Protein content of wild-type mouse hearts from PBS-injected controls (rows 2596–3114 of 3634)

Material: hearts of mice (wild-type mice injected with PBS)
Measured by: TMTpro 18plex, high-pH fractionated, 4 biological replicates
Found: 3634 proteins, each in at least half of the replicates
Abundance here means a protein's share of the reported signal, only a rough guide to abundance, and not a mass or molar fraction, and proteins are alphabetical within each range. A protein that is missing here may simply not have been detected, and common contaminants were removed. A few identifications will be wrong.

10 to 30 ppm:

| gene name | description |
| --- | --- |
| Aars2 | Alanine--tRNA ligase, mitochondrial |
| Ablim3 | Actin-binding LIM protein 3 |
| Abra | Actin-binding Rho-activating protein |
| Accs | 1-aminocyclopropane-1-carboxylate synthase-like protein 1 |
| Acy1 | Aminoacylase-1 |
| Adcy6 | Adenylate cyclase type 6 |
| Adprh | ADP-ribosylhydrolase ARH1 |
| Afap1l1 | Actin filament-associated protein 1-like 1 |
| Aga | N(4)-(beta-N-acetylglucosaminyl)-L-asparaginase |
| Agpat2 | 1-acyl-sn-glycerol-3-phosphate acyltransferase beta |
| Aifm2 | Ferroptosis suppressor protein 1 |
| Aip | AH receptor-interacting protein |
| Akap9 | A-kinase anchor protein 9 |
| Alad | Delta-aminolevulinic acid dehydratase |
| Aldh18a1 | Delta-1-pyrroline-5-carboxylate synthase |
| Alpk3 | Alpha-protein kinase 3 |
| Alpl | Alkaline phosphatase, tissue-nonspecific isozyme |
| Ampd3 | AMP deaminase 3 |
| Angptl2 | Angiopoietin-related protein 2 |
| Ankle2 | Ankyrin repeat and LEM domain-containing protein 2 |
| Ano10 | Anoctamin-10 |
| Ap2s1 | AP-2 complex subunit sigma |
| Ap3m1 | AP-3 complex subunit mu-1 |
| Ap3s2 | AP-3 complex subunit sigma-2 |
| Aplp2 | Amyloid beta precursor like protein 2 |
| App | Amyloid-beta precursor protein |
| Appl2 | DCC-interacting protein 13-beta |
| Aprt | Adenine phosphoribosyltransferase |
| Arfgap1 | ADP-ribosylation factor GTPase-activating protein 1 |
| Arfip1 | Arfaptin-1 |
| Arhgap10 | Rho GTPase-activating protein 10 |
| Arih1 | E3 ubiquitin-protein ligase ARIH1 |
| Arih2 | E3 ubiquitin-protein ligase ARIH2 |
| Arl1 | ADP-ribosylation factor-like protein 1 |
| Armc6 | Armadillo repeat-containing protein 6 |
| Atox1 | Copper transport protein ATOX1 |
| Atp2a3 | Sarcoplasmic/endoplasmic reticulum calcium ATPase 3 |
| Atp6v1f | V-type proton ATPase subunit F |
| Atp8a1 | Phospholipid-transporting ATPase IA |
| Atxn2l | Ataxin-2-like protein |
| Aup1 | Lipid droplet-regulating VLDL assembly factor AUP1 |
| B4gat1 | Beta-1,4-glucuronyltransferase 1 |
| Babam1 | BRISC and BRCA1-A complex member 1 |
| Babam2 | BRISC and BRCA1-A complex member 2 |
| Bag1 | BAG family molecular chaperone regulator 1 |
| Bag5 | BAG family molecular chaperone regulator 5 |
| Basp1 | Brain acid soluble protein 1 |
| Blmh | Bleomycin hydrolase |
| Bmp10 | Bone morphogenetic protein 10 |
| Bola1 | BolA-like protein 1 |
| Bpnt2 | Golgi-resident adenosine 3',5'-bisphosphate 3'-phosphatase |
| Brcc3 | Lys-63-specific deubiquitinase BRCC36 |
| Bub3 | Mitotic checkpoint protein BUB3 |
| Cad | Multifunctional protein CAD |
| Cc2d1b | Coiled-coil and C2 domain-containing protein 1B |
| Ccpg1 | Cell cycle progression protein 1 |
| Ccz1 | Vacuolar fusion protein CCZ1 homolog |
| Cd63 | CD63 antigen |
| Cd93 | Complement component C1q receptor |
| Cdc23 | Cell division cycle protein 23 homolog |
| Cdc42bpb | Serine/threonine-protein kinase MRCK beta |
| Ceacam1 | Cell adhesion molecule CEACAM1 |
| Cend1 | Cell cycle exit and neuronal differentiation protein 1 |
| Cfhr2 | Complement factor H-related 2 |
| Cfhr4 | Complement factor H-related 4 |
| Cfi | Complement factor I |
| Chkb | Choline/ethanolamine kinase |
| Chmp5 | Charged multivesicular body protein 5 |
| Chmp6 | Charged multivesicular body protein 6 |
| Cirbp | Cold-inducible RNA-binding protein |
| Clic1 | Chloride intracellular channel protein 1 |
| Clptm1 | Putative lipid scramblase CLPTM1 |
| Cnbp | CCHC-type zinc finger nucleic acid binding protein |
| Cnp | 2',3'-cyclic-nucleotide 3'-phosphodiesterase |
| Cnpy2 | Protein canopy homolog 2 |
| Cntln | Centlein |
| Cog6 | Conserved oligomeric Golgi complex subunit 6 |
| Cog7 | Conserved oligomeric Golgi complex subunit 7 |
| Cog8 | Conserved oligomeric Golgi complex subunit 8 |
| Col14a1 | Collagen alpha-1(XIV) chain |
| Col3a1 | Collagen alpha-1(III) chain |
| Commd5 | COMM domain-containing protein 5 |
| Commd9 | COMM domain-containing protein 9 |
| Coro2b | Coronin-2B |
| Cox19 | Cytochrome c oxidase assembly protein COX19 |
| Cox4i2 | Cytochrome c oxidase subunit 4 isoform 2, mitochondrial |
| Cox6a1 | Cytochrome c oxidase subunit 6A1, mitochondrial |
| Cpeb4 | Cytoplasmic polyadenylation element-binding protein 4 |
| Cpox | Oxygen-dependent coproporphyrinogen-III oxidase, mitochondrial |
| Cpsf7 | Cleavage and polyadenylation specificity factor subunit 7 |
| Crocc | Rootletin |
| Csrp2 | Cysteine and glycine-rich protein 2 |
| Cstf1 | Cleavage stimulation factor subunit 1 |
| Ctnnbl1 | Beta-catenin-like protein 1 |
| Ctsf | Cathepsin F |
| Cul4b | Cullin-4B |
| Cxadr | Coxsackievirus and adenovirus receptor homolog |
| Cybc1 | Cytochrome b-245 chaperone 1 |
| Cyp27a1 | Sterol 26-hydroxylase, mitochondrial |
| Cyp2d22 | Cytochrome P450 |
| Czib | CXXC motif containing zinc binding protein |
| Dad1 | Dolichyl-diphosphooligosaccharide--protein glycosyltransferase subunit DAD1 |
| Dbn1 | Drebrin |
| Dcaf7 | DDB1- and CUL4-associated factor 7 |
| Dcps | m7GpppX diphosphatase |
| Dcun1d2 | DCN1-like protein 2 |
| Ddi2 | Protein DDI1 homolog 2 |
| Ddo | D-aspartate oxidase |
| Ddrgk1 | DDRGK domain-containing protein 1 |
| Ddx18 | ATP-dependent RNA helicase DDX18 |
| Ddx39a | ATP-dependent RNA helicase DDX39A |
| Dgke | Diacylglycerol kinase epsilon |
| Dhdh | Trans-1,2-dihydrobenzene-1,2-diol dehydrogenase |
| Dhx29 | ATP-dependent RNA helicase DHX29 |
| Dhx30 | ATP-dependent RNA helicase DHX30 |
| Dmac1 | Distal membrane-arm assembly complex protein 1 |
| Dnajc25 | DnaJ homolog subfamily C member 25 |
| Dnajc7 | DnaJ homolog subfamily C member 7 |
| Dnajc8 | DnaJ homolog subfamily C member 8 |
| Dock6 | Dedicator of cytokinesis protein 6 |
| Dym | Dymeclin |
| Dynll1 | Dynein light chain 1, cytoplasmic |
| Efl1 | Elongation factor-like GTPase 1 |
| Eif2b5 | Translation initiation factor eIF2B subunit epsilon |
| Elmo1 | Engulfment and cell motility protein 1 |
| Elmo2 | Engulfment and cell motility protein 2 |
| Emc3 | ER membrane protein complex subunit 3 |
| Emc4 | ER membrane protein complex subunit 4 |
| Enpep | Glutamyl aminopeptidase |
| Enpp4 | Bis(5'-adenosyl)-triphosphatase enpp4 |
| Epb41l3 | Band 4.1-like protein 3 |
| Epn1 | Epsin-1 |
| Erc1 | ELKS/Rab6-interacting/CAST family member 1 |
| Ergic3 | Endoplasmic reticulum-Golgi intermediate compartment protein 3 |
| Ewsr1 | RNA-binding protein EWS |
| Exoc3 | Exocyst complex component 3 |
| Exoc6 | Exocyst complex component 6 |
| F11r | Junctional adhesion molecule A |
| Fam234a | Protein FAM234A |
| Fam3c | Protein FAM3C |
| Fam98b | Protein FAM98B |
| Fbln1 | Fibulin-1 |
| Fcho2 | F-BAR domain only protein 2 |
| Fdxr | NADPH:adrenodoxin oxidoreductase, mitochondrial |
| Fgf1 | Fibroblast growth factor 1 |
| Fhl3 | Four and a half LIM domains protein 3 |
| Fkbp10 | Peptidyl-prolyl cis-trans isomerase FKBP10 |
| Fmnl1 | Formin-like protein 1 |
| Foxred1 | FAD-dependent oxidoreductase domain-containing protein 1 |
| Fscn1 | Fascin |
| Gaa | Lysosomal alpha-glucosidase |
| Gabarap | Gamma-aminobutyric acid receptor-associated protein |
| Get4 | Golgi to ER traffic protein 4 homolog |
| Ghdc | GH3 domain-containing protein |
| Gigyf2 | GRB10-interacting GYF protein 2 |
| Git2 | ARF GTPase-activating protein GIT2 |
| Glrx | Glutaredoxin-1 |
| Glul | Glutamine synthetase |
| Gmfb | Glia maturation factor beta |
| Gosr1 | Golgi SNAP receptor complex member 1 |
| Gp1ba | Platelet glycoprotein Ib alpha chain |
| Gphn | Gephyrin |
| Gpihbp1 | Glycosylphosphatidylinositol-anchored high density lipoprotein-binding protein 1 |
| Gpn1 | GPN-loop GTPase 1 |
| Gpx7 | Glutathione peroxidase 7 |
| Grn | Progranulin |
| Gsta3 | Glutathione S-transferase A3 |
| Gstm7 | Glutathione S-transferase Mu 7 |
| Gucy1a1 | Guanylate cyclase soluble subunit alpha-1 |
| Guk1 | Guanylate kinase |
| H1f10 | H1 histone family, member X |
| H2-K1 | H-2 class I histocompatibility antigen, K-B alpha chain |
| H6pd | GDH/6PGL endoplasmic bifunctional protein |
| Hacd1 | Very-long-chain (3R)-3-hydroxyacyl-CoA dehydratase 1 |
| Hdac1 | Histone deacetylase 1 |
| Hdgfl2 | Hepatoma-derived growth factor-related protein 2 |
| Hdhd3 | Haloacid dehalogenase-like hydrolase domain-containing protein 3 |
| Hdhd5 | Haloacid dehalogenase-like hydrolase domain-containing 5 |
| Hexa | Beta-hexosaminidase subunit alpha |
| Higd1a | HIG1 domain family member 1A, mitochondrial |
| Homer2 | Homer protein homolog 2 |
| Hrg | Histidine-rich glycoprotein |
| Hsd11b1 | 11-beta-hydroxysteroid dehydrogenase 1 |
| Hspa13 | Heat shock 70 kDa protein 13 |
| Hspbp1 | Hsp70-binding protein 1 |
| Icam1 | Intercellular adhesion molecule 1 |
| Ighg1 | Ig gamma-1 chain C region, membrane-bound form |
| Ikbip | Inhibitor of nuclear factor kappa-B kinase-interacting protein |
| Ilvbl | 2-hydroxyacyl-CoA lyase 2 |
| Inpp1 | Inositol polyphosphate 1-phosphatase |
| Ipo11 | Importin-11 |
| Isg15 | Ubiquitin-like protein ISG15 |
| Isyna1 | Inositol-3-phosphate synthase 1 |
| Itgb5 | Integrin beta-5 |
| Itih3 | Inter-alpha-trypsin inhibitor heavy chain H3 |
| Itih5 | Inter-alpha-trypsin inhibitor heavy chain H5 |
| Itsn1 | Intersectin-1 |
| Jak1 | Tyrosine-protein kinase JAK1 |
| Kif13b | Kinesin family member 13B |
| Klc1 | Kinesin light chain 1 |
| Kras | GTPase KRas |
| Kyat1 | Kynurenine--oxoglutarate transaminase 1 |
| Lamtor2 | Ragulator complex protein LAMTOR2 |
| Lgals8 | Galectin-8 |
| Lgals9 | Galectin-9 |
| Lias | Lipoyl synthase, mitochondrial |
| Limd1 | LIM domain-containing protein 1 |
| Lipt1 | Lipoyl amidotransferase LIPT1, mitochondrial |
| Lmf2 | Lipase maturation factor 2 |
| Lpcat3 | Lysophospholipid acyltransferase 5 |
| Lrrc47 | Leucine-rich repeat-containing protein 47 |
| Lrrfip1 | Leucine-rich repeat flightless-interacting protein 1 |
| Lsm12 | Protein LSM12 |
| Lsm6 | U6 snRNA-associated Sm-like protein LSm6 |
| Lyn | Tyrosine-protein kinase Lyn |
| Lyrm1 | LYR motif-containing protein 1 |
| Lyrm9 | LYR motif-containing protein 9 |
| Maged1 | Melanoma-associated antigen D1 |
| Magt1 | Dolichyl-diphosphooligosaccharide--protein glycosyltransferase subunit MAGT1 |
| Mapk14 | Mitogen-activated protein kinase 14 |
| Mapre3 | Microtubule-associated protein RP/EB family member 3 |
| Mark3 | MAP/microtubule affinity-regulating kinase 3 |
| Mat2a | S-adenosylmethionine synthase isoform type-2 |
| Mblac2 | Acyl-coenzyme A thioesterase MBLAC2 |
| Mbnl2 | Muscleblind-like protein 2 |
| Mboat7 | Membrane-bound acylglycerophosphatidylinositol O-acyltransferase MBOAT7 |
| Mcts1 | Malignant T-cell-amplified sequence 1 |
| Metap1 | Methionine aminopeptidase 1 |
| Mgst1 | Microsomal glutathione S-transferase 1 |
| Mief1 | Mitochondrial dynamics protein MID51 |
| Mlst8 | Target of rapamycin complex subunit LST8 |
| Mob1b | MOB kinase activator 1B |
| Mon2 | Protein MON2 homolog |
| Mospd2 | Motile sperm domain-containing protein 2 |
| Mrm3 | rRNA methyltransferase 3, mitochondrial |
| Mrpl14 | Large ribosomal subunit protein uL14m |
| Mrpl23 | Large ribosomal subunit protein uL23m |
| Mrpl30 | Large ribosomal subunit protein uL30m |
| Mrpl33 | Large ribosomal subunit protein bL33m |
| Mrpl34 | Large ribosomal subunit protein bL34m |
| Mrpl35 | Large ribosomal subunit protein bL35m |
| Mrpl48 | Large ribosomal subunit protein mL48 |
| Mrpl50 | Large ribosomal subunit protein mL50 |
| Mrps24 | Small ribosomal subunit protein uS3m |
| Mrps33 | Small ribosomal subunit protein mS33 |
| Msrb1 | Methionine-R-sulfoxide reductase B1 |
| Mtg1 | Mitochondrial ribosome-associated GTPase 1 |
| Mtpap | Poly(A) RNA polymerase, mitochondrial |
| Mtrex | Exosome RNA helicase MTR4 |
| Mycbp | c-Myc-binding protein |
| Myd88 | Myeloid differentiation primary response protein MyD88 |
| Myh15 | Myosin, heavy chain 15 |
| Myl12b | Myosin regulatory light chain 12B |
| Myl6b | Myosin light chain 6B |
| Myo10 | Unconventional myosin-X |
| Myo1e | Unconventional myosin-Ie |
| Naa25 | N-alpha-acetyltransferase 25, NatB auxiliary subunit |
| Naga | Alpha-N-acetylgalactosaminidase |
| Nap1l1 | Nucleosome assembly protein 1-like 1 |
| Nbeal1 | Neurobeachin-like 1 |
| Ncdn | Neurochondrin |
| Nde1 | Nuclear distribution protein nudE homolog 1 |
| Nectin2 | Nectin-2 |
| Nenf | Neudesin |
| Nfic | Nuclear factor 1 C-type |
| Ngly1 | Peptide-N(4)-(N-acetyl-beta-glucosaminyl)asparagine amidase |
| Nhp2 | H/ACA ribonucleoprotein complex subunit 2 |
| Nme1 | Nucleoside diphosphate kinase A |
| Nnt | NAD(P) transhydrogenase, mitochondrial |
| Nt5c2 | Cytosolic purine 5'-nucleotidase |
| Nucks1 | Nuclear ubiquitous casein and cyclin-dependent kinase substrate 1 |
| Nudt12 | NAD-capped RNA hydrolase NUDT12 |
| Nudt13 | NAD(P)H pyrophosphatase NUDT13, mitochondrial |
| Nudt2 | Bis(5'-nucleosyl)-tetraphosphatase [asymmetrical] |
| Nudt3 | Diphosphoinositol polyphosphate phosphohydrolase 1 |
| Nudt6 | Nucleoside diphosphate-linked moiety X motif 6 |
| Nup214 | Nuclear pore complex protein Nup214 |
| Nup35 | Nucleoporin NUP35 |
| Nup37 | Nucleoporin Nup37 |
| Nup58 | Nucleoporin p58/p45 |
| Nup62 | Nuclear pore glycoprotein p62 |
| Nxf1 | Nuclear RNA export factor 1 |
| Odr4 | Protein odr-4 homolog |
| Oma1 | Metalloendopeptidase OMA1, mitochondrial |
| Optn | Optineurin |
| Otud4 | OTU domain-containing protein 4 |
| Oxld1 | Oxidoreductase-like domain-containing protein 1 |
| P01631 | Ig kappa chain V-II region 26-10 |
| P03987 | Ig gamma-3 chain C region |
| Pabpn1 | Polyadenylate-binding protein 2 |
| Pafah1b2 | Platelet-activating factor acetylhydrolase IB subunit alpha2 |
| Pald1 | Paladin |
| Parp4 | Protein mono-ADP-ribosyltransferase PARP4 |
| Pck2 | Phosphoenolpyruvate carboxykinase [GTP], mitochondrial |
| Pcp4l1 | Purkinje cell protein 4-like protein 1 |
| Pcyt2 | Ethanolamine-phosphate cytidylyltransferase |
| Pdcl3 | Phosducin-like protein 3 |
| Pde3a | cGMP-inhibited 3',5'-cyclic phosphodiesterase 3A |
| Pdpk1 | 3-phosphoinositide-dependent protein kinase 1 |
| Pea15 | Astrocytic phosphoprotein PEA-15 |
| Pex16 | Peroxisomal membrane protein PEX16 |
| Pf4 | Platelet factor 4 |
| Pfdn1 | Prefoldin subunit 1 |
| Pfdn5 | Prefoldin subunit 5 |
| Pfkfb2 | 6-phosphofructo-2-kinase/fructose-2,6-bisphosphatase 2 |
| Pgam5 | Serine/threonine-protein phosphatase PGAM5, mitochondrial |
| Pi4k2a | Phosphatidylinositol 4-kinase type 2-alpha |
| Pigk | GPI-anchor transamidase |
| Pik3r1 | Phosphatidylinositol 3-kinase regulatory subunit alpha |
| Plaat3 | Phospholipase A and acyltransferase 3 |
| Plekha5 | Pleckstrin homology domain-containing, family A member 5 |
| Plekha7 | Pleckstrin homology domain-containing family A member 7 |
| Plod1 | Procollagen-lysine,2-oxoglutarate 5-dioxygenase 1 |
| Plpp3 | Phospholipid phosphatase 3 |
| Plscr1 | Phospholipid scramblase 1 |
| Pltp | Phospholipid transfer protein |
| Plvap | Plasmalemma vesicle-associated protein |
| Pm20d1 | N-fatty-acyl-amino acid synthase/hydrolase PM20D1 |
| Pml | Protein PML |
| Pmm2 | Phosphomannomutase 2 |
| Pnp | Purine nucleoside phosphorylase |
| Polr2a | DNA-directed RNA polymerase II subunit RPB1 |
| Polr2e | DNA-directed RNA polymerases I, II, and III subunit RPABC1 |
| Polr2h | DNA-directed RNA polymerases I, II, and III subunit RPABC3 |
| Ppbp | Chemokine subfamily B Cys-X-Cys |
| Ppfibp1 | Liprin-beta-1 |
| Ppm1f | Protein phosphatase 1F |
| Ppox | Protoporphyrinogen oxidase |
| Ppp1r14c | Protein phosphatase 1 regulatory subunit 14C |
| Ppp1r2 | Protein phosphatase inhibitor 2 |
| Ppp1r9a | Protein phosphatase 1, regulatory subunit 9A |
| Ppp2r5c | Serine/threonine-protein phosphatase 2A 56 kDa regulatory subunit gamma isoform |
| Prkacb | cAMP-dependent protein kinase catalytic subunit beta |
| Prmt5 | Protein arginine N-methyltransferase 5 |
| Prp4k | Serine/threonine-protein kinase PRP4 homolog |
| Prpf38b | Pre-mRNA-splicing factor 38B |
| Prrc1 | Protein PRRC1 |
| Prune2 | Protein prune homolog 2 |
| Psme3 | Proteasome activator complex subunit 3 |
| Ptdss1 | Phosphatidylserine synthase 1 |
| Ptms | Parathymosin |
| Ptp4a2 | Protein tyrosine phosphatase type IVA 2 |
| Ptpn1 | Tyrosine-protein phosphatase non-receptor type 1 |
| Ptprm | Receptor-type tyrosine-protein phosphatase mu |
| Pum1 | Pumilio homolog 1 |
| Pxn | Paxillin |
| Pycr3 | Pyrroline-5-carboxylate reductase 3 |
| Q8C3W1 | Uncharacterized protein C1orf198 homolog |
| Q8WUR0 | Protein C19orf12 homolog |
| Q91WE4 | UPF0729 protein C18orf32 homolog |
| Qki | KH domain-containing RNA-binding protein QKI |
| QNG1 | Queuosine 5'-phosphate N-glycosylase/hydrolase |
| Qrsl1 | Glutamyl-tRNA(Gln) amidotransferase subunit A, mitochondrial |
| Rab22a | Ras-related protein Rab-22A |
| Rab24 | Ras-related protein Rab-24 |
| Rabep1 | Rab GTPase-binding effector protein 1 |
| Ralgapa1 | Ral GTPase-activating protein subunit alpha-1 |
| Ranbp1 | Ran-specific GTPase-activating protein |
| Rap1gds1 | Rap1 GTPase-GDP dissociation stimulator 1 |
| Rap2b | Ras-related protein Rap-2b |
| Rasgrp2 | RAS guanyl-releasing protein 2 |
| Rbbp7 | Histone-binding protein RBBP7 |
| Rbbp9 | Serine hydrolase RBBP9 |
| Rbp1 | Retinol-binding protein 1 |
| Rbpms2 | RNA-binding protein with multiple splicing 2 |
| Rcn2 | Reticulocalbin-2 |
| Rer1 | Protein RER1 |
| Retreg1 | Reticulophagy regulator 1 |
| Rexo2 | Oligoribonuclease, mitochondrial |
| Rint1 | RAD50-interacting protein 1 |
| Rnf185 | E3 ubiquitin-protein ligase RNF185 |
| Rnps1 | RNA-binding protein with serine-rich domain 1 |
| Rptor | Regulatory-associated protein of mTOR |
| Rpusd4 | Pseudouridylate synthase RPUSD4, mitochondrial |
| Rragc | Ras-related GTP-binding protein C |
| Rwdd1 | RWD domain-containing protein 1 |
| S100a9 | Protein S100-A9 |
| Saa4 | Serum amyloid A-4 protein |
| Sae1 | SUMO-activating enzyme subunit 1 |
| Sbk2 | Serine/threonine-protein kinase SBK2 |
| Scamp3 | Secretory carrier-associated membrane protein 3 |
| Scarb2 | Lysosome membrane protein 2 |
| Sdhaf1 | Succinate dehydrogenase assembly factor 1, mitochondrial |
| Sec24b | Sec24-related gene family, member B (S. cerevisiae) |
| Sec24d | Sec24-related gene family, member D (S. cerevisiae) |
| Selenof | Selenoprotein F |
| Serpina3n | Serine protease inhibitor A3N |
| Serpinb1a | Leukocyte elastase inhibitor A |
| Serpinb9 | Leukocyte elastase inhibitor |
| Set | Protein SET |
| Sf3b4 | Splicing factor 3B subunit 4 |
| Sf3b5 | Splicing factor 3B subunit 5 |
| Sf3b6 | Splicing factor 3B subunit 6 |
| Sfxn1 | Sideroflexin-1 |
| Sik3 | Serine/threonine-protein kinase SIK3 |
| Sin3a | Paired amphipathic helix protein Sin3a |
| Skic8 | Superkiller complex protein 8 |
| Slc25a10 | Mitochondrial dicarboxylate carrier |
| Slc25a34 | Solute carrier family 25 member 34 |
| Slc25a40 | Mitochondrial glutathione transporter SLC25A40 |
| Slc2a3 | Solute carrier family 2, facilitated glucose transporter member 3 |
| Slc3a2 | Amino acid transporter heavy chain SLC3A2 |
| Smad4 | Mothers against decapentaplegic homolog 4 |
| Smarce1 | SWI/SNF-related matrix-associated actin-dependent regulator of chromatin subfamily E member 1 |
| Smim20 | Small integral membrane protein 20 |
| Smim26 | Gene model 561, (NCBI) |
| Smpd1 | Sphingomyelin phosphodiesterase |
| Smyd2 | N-lysine methyltransferase SMYD2 |
| Snap29 | Synaptosomal-associated protein 29 |
| Snca | Alpha-synuclein |
| Snrpd1 | Small nuclear ribonucleoprotein Sm D1 |
| Snrpe | Small nuclear ribonucleoprotein E |
| Snrpf | Small nuclear ribonucleoprotein F |
| Snx12 | Sorting nexin-12 |
| Sod3 | Extracellular superoxide dismutase [Cu-Zn] |
| Srp14 | Signal recognition particle 14 kDa protein |
| Srp9 | Signal recognition particle 9 kDa protein |
| Srpk2 | SRSF protein kinase 2 |
| Srpk3 | SRSF protein kinase 3 |
| Srrm1 | Serine/arginine repetitive matrix protein 1 |
| Ssr2 | Translocon-associated protein subunit beta |
| Stag1 | Cohesin subunit SA-1 |
| Stat1 | Signal transducer and activator of transcription 1 |
| Steap3 | Metalloreductase STEAP3 |
| Stk38 | Serine/threonine-protein kinase 38 |
| Strip2 | Striatin-interacting proteins 2 |
| Stx7 | Syntaxin-7 |
| Surf4 | Surfeit locus protein 4 |
| Sympk | Symplekin |
| Syne2 | Nesprin-2 |
| Syngr2 | Synaptogyrin-2 |
| Tacc1 | Transforming acidic coiled-coil-containing protein 1 |
| Tango2 | Transport and Golgi organization 2 homolog |
| Tax1bp3 | Tax1-binding protein 3 |
| Tbc1d5 | TBC1 domain family member 5 |
| Tbca | Tubulin-specific chaperone A |
| Tbcd | Tubulin-specific chaperone D |
| TCAIM | T-cell activation inhibitor, mitochondrial |
| Tcof1 | Treacle protein |
| Thbs4 | Thrombospondin-4 |
| Tial1 | Nucleolysin TIAR |
| Timm10b | Mitochondrial import inner membrane translocase subunit Tim10 B |
| Timm17a | Mitochondrial import inner membrane translocase subunit Tim17-A |
| Timm23 | Mitochondrial import inner membrane translocase subunit Tim23 |
| Tm9sf2 | Transmembrane 9 superfamily member 2 |
| Tm9sf3 | Transmembrane 9 superfamily member 3 |
| Tmed1 | Transmembrane emp24 domain-containing protein 1 |
| Tmem160 | Transmembrane protein 160 |
| Tmem161a | Transmembrane protein 161A |
| Tmem205 | Transmembrane protein 205 |
| Tmem35a | Novel acetylcholine receptor chaperone |
| Tmlhe | Trimethyllysine dioxygenase, mitochondrial |
| Tnks1bp1 | 182 kDa tankyrase-1-binding protein |
| Tnni2 | Troponin I, fast skeletal muscle |
| Tnpo2 | Transportin-2 |
| Trabd | TraB domain-containing protein |
| Trappc11 | Trafficking protein particle complex subunit 11 |
| Trappc2l | Trafficking protein particle complex subunit 2-like protein |
| Trappc4 | Trafficking protein particle complex subunit 4 |
| Trappc6b | Trafficking protein particle complex subunit 6B |
| Trappc9 | Trafficking protein particle complex subunit 9 |
| Trim63 | E3 ubiquitin-protein ligase TRIM63 |
| Trim7 | E3 ubiquitin-protein ligase TRIM7 |
| Trip11 | Thyroid hormone receptor interactor 11 |
| Txndc12 | Thioredoxin domain-containing protein 12 |
| Uaca | Uveal autoantigen with coiled-coil domains and ankyrin repeats |
| Ube2j1 | Ubiquitin-conjugating enzyme E2 J1 |
| Ubl5 | Ubiquitin-like protein 5 |
| Ubr3 | E3 ubiquitin-protein ligase UBR3 |
| Ucp1 | Mitochondrial brown fat uncoupling protein 1 |
| Ufsp2 | Ufm1-specific protease 2 |
| Uqcc6 | Ubiquinol-cytochrome c reductase complex assembly factor 6 |
| Use1 | Vesicle transport protein USE1 |
| Usp39 | Ubiquitin carboxyl-terminal hydrolase 39 |
| Usp4 | Ubiquitin carboxyl-terminal hydrolase 4 |
| Usp47 | Ubiquitin carboxyl-terminal hydrolase 47 |
| Vac14 | Protein VAC14 homolog |
| Vamp2 | Vesicle-associated membrane protein 2 |
| Vamp5 | Vesicle-associated membrane protein 5 |
| Vps11 | Vacuolar protein sorting-associated protein 11 homolog |
| Vps16 | Vacuolar protein sorting-associated protein 16 homolog |
| Vps45 | Vacuolar protein sorting-associated protein 45 |
| Vps52 | Vacuolar protein sorting-associated protein 52 homolog |
| Vta1 | Vacuolar protein sorting-associated protein VTA1 homolog |
| Wbp11 | WW domain-binding protein 11 |
| Wdr37 | WD repeat-containing protein 37 |
| Xpo5 | Exportin-5 |
| Xrcc6 | X-ray repair cross-complementing protein 6 |
| Ybx3 | Y-box-binding protein 3 |
| Ythdf3 | YTH domain-containing family protein 3 |
| Zc3h15 | Zinc finger CCCH domain-containing protein 15 |
| Zfpl1 | Zinc finger protein-like 1 |
| Znf207 | BUB3-interacting and GLEBS motif-containing protein ZNF207 |
| Znf326 | DBIRD complex subunit ZNF326 |

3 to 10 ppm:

| gene | name |
| --- | --- |
| Apex1 | DNA repair nuclease/redox regulator APEX1 |
| Atrx | Transcriptional regulator ATRX |
| Col5a3 | Collagen type V alpha 3 chain |
| Eif4g3 | Eukaryotic translation initiation factor 4 gamma 3 |
| Ero1a | ERO1-like protein alpha |
| Gosr2 | Golgi SNAP receptor complex member 2 |
| Gypc | Glycophorin-C |
| Hook1 | Protein Hook homolog 1 |
| Map4k4 | Mitogen-activated protein kinase kinase kinase kinase 4 |
| Mapk8ip3 | C-Jun-amino-terminal kinase-interacting protein 3 |
| Msl1 | Male-specific lethal 1 homolog |
| Myof | Myoferlin |
| Npc2 | NPC intracellular cholesterol transporter 2 |
| Nup88 | Nuclear pore complex protein Nup88 |
| Ppfia1 | Ppfia1 protein |
| Rmdn2 | Regulator of microtubule dynamics protein 2 |
| Snx4 | Sorting nexin-4 |
| Sumo3 | Small ubiquitin-related modifier 3 |
| Sypl1 | Synaptophysin-like protein 1 |
| Tbl2 | Transducin beta-like protein 2 |
| Tmem177 | Transmembrane protein 177 |
| Tomm6 | Mitochondrial import receptor subunit TOM6 homolog |
| Ube2g2 | Ubiquitin-conjugating enzyme E2 G2 |
| Usp19 | Ubiquitin carboxyl-terminal hydrolase 19 |
| Vti1a | Vesicle transport through interaction with t-SNAREs homolog 1A |